# Cavia porcellus Acyl-coenzyme A oxidase (ACOX2) [A0A286XJX1]

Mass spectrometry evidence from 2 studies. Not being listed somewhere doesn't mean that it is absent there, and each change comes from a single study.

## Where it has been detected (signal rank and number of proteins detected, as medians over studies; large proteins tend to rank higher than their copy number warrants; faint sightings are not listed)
- choroid: #1300 of 6700 (1 study)
- cochlea: #760 of 1300 (1 study)
- sclera: #2100 of 6100 (1 study)